Title: Mus musculus Mindy3 (Ubiquitin carboxyl-terminal hydrolase MINDY-3)

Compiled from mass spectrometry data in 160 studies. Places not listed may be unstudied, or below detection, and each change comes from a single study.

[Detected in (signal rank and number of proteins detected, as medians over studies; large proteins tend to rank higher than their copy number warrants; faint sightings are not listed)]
- MIN6 cells  rank 700 of 8300 (1 study)
- MII oocytes  rank 1100 of 5200 (3 studies, 1100 to 1700)
- late 1-cell embryo  rank 1400 of 5200 (2 studies, 870 to 1900)
- tear fluid  rank 630 of 1100 (1 study)
- late 2-cell embryo  rank 1400 of 5200 (2 studies, 970 to 1800)
- full-grown oocytes  rank 1100 of 3200 (2 studies, 930 to 1300)
- blood myeloid cells  rank 1600 of 6000 (1 study)
- mini-oocytes  rank 1700 of 6000 (1 study)
- 1-cell embryo  rank 1100 of 2500 (1 study)
- 2-cell embryo  rank 1100 of 2200 (1 study)
- morula  rank 1600 of 4300 (2 studies, 1200 to 2000)
- cortical astrocytes  rank 2000 of 6500 (1 study)
- 8-cell embryo  rank 1200 of 2400 (3 studies, 780 to 1900)
- oocytes  rank 1300 of 2800 (4 studies, 1200 to 1400)
- 4-cell embryo  rank 1200 of 2000 (3 studies, 710 to 1500)
- spinal cord macrophages  rank 2500 of 8400 (1 study)
- round spermatids  rank 2200 of 6100 (2 studies, 1900 to 2400)
- paw skin  rank 2300 of 6900 (2 studies, 2100 to 2600)
- B16 cells  rank 2300 of 5600 (1 study)
- small cell lung cancer cells  rank 2400 of 5700 (1 study)
- oocytes and preimplantation embryos  rank 1600 of 2600 (1 study)
- primary neurons  rank 3000 of 9200 (1 study)
- reticulocytes  rank 1600 of 2500 (1 study)
- activated splenocytes  rank 2300 of 5000 (1 study)
- sciatic nerve  rank 2800 of 6700 (4 studies, 2200 to 3400)
- testis  rank 3000 of 7200 (5 studies, 2500 to 5400)
- N9 microglia  rank 2800 of 6300 (1 study)
- dorsal root ganglion  rank 3300 of 7900 (3 studies, 3000 to 4000)
- ML-1 cells  rank 3200 of 7000 (1 study)
- sperm  rank 2500 of 4200 (3 studies, 1400 to 2500)
- podocytes  rank 3300 of 7400 (1 study)
- B cells  rank 3400 of 7500 (1 study)
- bone marrow-derived macrophages  rank 3100 of 6300 (5 studies, 1800 to 3600)
- embryonic fibroblasts  rank 3300 of 6900 (10 studies, middle half 3100 to 4400)
- CD8+ T cells  rank 3500 of 7700 (5 studies, 1600 to 4100)
- CGR8 cells  rank 3200 of 6000 (1 study)
- γδT17 cells  rank 3300 of 6100 (1 study)
- CLU177 cells  rank 2700 of 4100 (1 study)
- primary myoblasts  rank 3300 of 6000 (1 study)
- RAW264.7 cells  rank 3000 of 4900 (1 study)
- NSC-34 cells  rank 3400 of 6300 (1 study)
- pancreas  rank 3700 of 7400 (2 studies, 3100 to 4400)
- LLC cells  rank 3200 of 5500 (1 study)
- cytotoxic T cells  rank 3500 of 6400 (4 studies, 3300 to 4200)
- cancer-associated fibroblasts  rank 3300 of 5500 (1 study)
- hepatoma cells  rank 4100 of 8600 (1 study)
- MH22a cells  rank 3500 of 6300 (1 study)
- pericytes  rank 3200 of 5000 (1 study)
- hippocampal graft (Homo sapiens with Mus musculus)  rank 3900 of 7600 (1 study)
- liver  rank 3600 of 6400 (21 studies, middle half 3100 to 4000)
- T cells  rank 3900 of 7400 (1 study)
- spinal cord  rank 3300 of 5200 (2 studies, 2400 to 4200)
- embryonic stem cells  rank 3700 of 6600 (8 studies, middle half 3200 to 4000)
- immortalized macrophages  rank 3200 of 4900 (1 study)
- gonadal white adipocytes  rank 4100 of 7600 (1 study)
- microglia  rank 3900 of 6800 (4 studies, 2800 to 6600)
- iKras PDAC cells  rank 3400 of 5100 (1 study)
- lung  rank 4000 of 7100 (6 studies, 2200 to 5400)
- lymph node T cells  rank 4000 of 7000 (1 study)
- spermatocytes  rank 4000 of 7000 (1 study)
- C2C12 cells  rank 4100 of 7200 (1 study)
- spermatogonia  rank 4200 of 7300 (1 study)
- Neuro-2a cells  rank 4200 of 7200 (2 studies, 3100 to 5300)
- IMG microglial cells  rank 4400 of 7700 (2 studies, 4000 to 4900)
- tenocytes  rank 4000 of 6200 (1 study)
- pluripotent stem cells  rank 4300 of 7000 (1 study)
- CD4+ T cells  rank 4500 of 7500 (2 studies, 3800 to 5100)
- NIH-3T3 cells  rank 4300 of 6800 (2 studies, 3800 to 4700)
- ovary  rank 4600 of 7900 (1 study)
- kidney  rank 4300 of 6700 (5 studies, 3000 to 5300)
- BV-2 cells  rank 4700 of 8100 (1 study)
- MutuDC cells  rank 4300 of 6400 (1 study)
- spleen  rank 4800 of 8300 (3 studies, 4100 to 5800)
- stomach  rank 4800 of 8000 (2 studies, 3900 to 5700)
- Th2 cells  rank 4500 of 7200 (1 study)
- muscle stem cells  rank 4400 of 6900 (1 study)
- neural progenitor cells  rank 4300 of 6300 (1 study)
- colon epithelial cells  rank 4900 of 7700 (1 study)
- spinal cord stem cell cultures  rank 5000 of 7700 (1 study)
- glomeruli  rank 5700 of 9700 (1 study)
- colon  rank 5400 of 8700 (2 studies, 4500 to 6300)
- brain  rank 5100 of 7700 (4 studies, 4500 to 6700)
- fibroblasts  rank 5200 of 7900 (1 study)
- B16-F10 cells  rank 5100 of 7400 (1 study)
- subcutaneous adipose tissue  rank 5600 of 8700 (1 study)
- thoracic aorta  rank 5400 of 7900 (1 study)
- visceral adipose tissue  rank 5800 of 8700 (1 study)

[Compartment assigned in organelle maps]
- cytosol (UniProt gives nucleus)  E14TG2a cells

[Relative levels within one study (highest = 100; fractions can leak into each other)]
- 4-cell embryo 100, MII oocytes 87, late 1-cell embryo 80, 8-cell embryo 77, down to blastocyst 29
- liver 100, kidney 77, brain 37
- sciatic nerve 100, paw skin 99, dorsal root ganglion 57, dorsal spinal cord 46
- fractions of 4T1 cells: small extracellular vesicles 100, large extracellular vesicles 79, blebbisomes 59, motile vesicles 58, down to 2800 g pellet 46

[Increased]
- LPS and IL-4 (24 h) vs naive [CD19+ B cells sorted from lymph nodes of adult C57BL/6 mice]: 2.5× (n=3)
- anti-CD40 (40 h) vs naive [B cells purified from lymph nodes of adult C57BL/6 mice]: 9× (n=3)
- anti-CD40 + IL-4 (40 h) vs naive [B cells purified from lymph nodes of adult C57BL/6 mice]: 9.2× (n=3)
- anti-IgM (40 h) vs naive [B cells purified from lymph nodes of adult C57BL/6 mice]: 16× (n=3)
- anti-IgM + anti-CD40 (40 h) vs naive [B cells purified from lymph nodes of adult C57BL/6 mice]: 21× (n=3); this study has 2 more such comparisons
- serum/LIF steady state vs 2iL ground state [mouse E14Tg2a embryonic stem cells]: 2× (n=3)
- 2iL to serum/LIF for 7 days vs 2iL [mouse E14Tg2a embryonic stem cells]: 2.9× (n=3)
- LPS (24 h) vs untreated, in wild type cells [immortalized adult-derived mouse microglial (IMG) cells]: 1.6× (n=3)
- hepatocyte-specific Atg7 knockout vs control [cytoplasmic fraction of livers from 3-month-old C57BL/6 mice]: 2.7×
- hepatocyte Atg7 knockout with p62 S351A vs control [cytoplasmic fraction of livers from 3-month-old C57BL/6 mice]: 3.3×
- postnatal day 5 vs day 2 [oocytes isolated from mouse ovaries]: 5.3× (n=6)
- postnatal day 10 vs day 5 [oocytes isolated from mouse ovaries]: 1.6× (n=6)
- postnatal day 15 vs day 10 [oocytes isolated from mouse ovaries]: 2.1× (n=6)
- beta-cell Vps41 knockout vs floxed control [pancreatic islets of female mice]: 2.1× (n=3)

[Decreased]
- Myc knockout vs control [splenic follicular B cells from mice, sorted and activated in culture with anti-IgM and IL-4 for 24 h]: 2× (n=3)
- blastocyst vs full-grown oocyte [blastocysts from C57BL/6J female x PWK/PhJ male mice, cultured in vitro from 8-cell embryos vs full-grown oocytes of C57BL/6J female mice]: quantified only in Full-grown oocyte (n=2)
- CYLD-deficient vs wild-type, day 3 of reprogramming [mouse embryonic fibroblasts and early iPSC colonies during reprogramming with Yamanaka factors]: 2.7× (n=3)
- CYLD-deficient vs wild-type, day 4 of reprogramming [mouse embryonic fibroblasts and early iPSC colonies during reprogramming with Yamanaka factors]: 2.3× (n=3)
- 120 h vs 0 h [mouse embryonic stem cell-derived gastruloids]: 1.5× (n=3)
- LPS (24 h) vs untreated, in MARCKS knockout cells [immortalized mouse macrophages with CRISPR MARCKS knockout]: 11× (n=3)
- wild-type Citrobacter rodentium infection vs uninfected [intestinal epithelial cells isolated from the colon of mice]: 1.5× (n=2)
- Slc6a6 (TauT) knockout vs wild type [Lin-negative leukemia stem cells sorted from spleens of leukemic mice]: 1.6× (n=5)
- CDAHFD vs regular chow [liver of mice]: 1.6× (n=6)
- tirapazamine-resistant subline (kept in 5 µM tirapazamine) vs parental line [mouse MH22a hepatoma cells]: 1.6× (n=3)
- 4F mini-oocytes (day 21) vs in vivo fully grown oocytes [oocyte-like cells (mini-oocytes) induced in culture from mouse embryonic stem cells vs fully grown oocytes collected from ovaries of mice]: 2.3× (n=3)
- 8F mini-oocytes (day 21) vs in vivo fully grown oocytes [oocyte-like cells (mini-oocytes) induced in culture from mouse embryonic stem cells vs fully grown oocytes collected from ovaries of mice]: 2.1× (n=3)
- morula vs 8-cell embryo [mouse oocytes and pre-implantation embryos, zona pellucida removed]: 3× (n=2)
- fluvastatin pre-treatment vs none, both LPS + IL-4 in cholesterol-free medium [splenic B cells from adult C57BL/6J mice]: 1.9× (n=4)
- NHWD870 (4 mg/kg, 3 weeks) vs untreated [testis of six-week-old male C57 mice]: 1.6× (n=3)

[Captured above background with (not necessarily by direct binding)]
- LysoTag lysosome IP vs mock IP, VPS35 D620N [anti-HA pull-downs from immortalized mouse embryonic fibroblasts]: 11× (n=6)

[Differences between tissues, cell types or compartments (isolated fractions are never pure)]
- MoVes vs small EVs [extracellular vesicles from mouse 4T1 breast cancer cells]: 1.6× lower (n=3)
- MoVes vs large EVs [extracellular vesicles from mouse 4T1 breast cancer cells]: 1.6× lower (n=3)
- kidney vs brain [Mus musculus]: 2× higher (n=2)
- liver vs brain [Mus musculus]: 2.7× higher (n=2)
- nucleus vs cytosol [mouse neural stem cells]: quantified only in cytosol (n=4)

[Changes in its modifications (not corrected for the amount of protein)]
- S124 phosphorylation (Q9CV28): Ybx1 shRNA knockdown vs non-targeting shRNA [mouse Ba/F3 pro-B cells expressing JAK2 V617F]: 1.9× higher (n=4)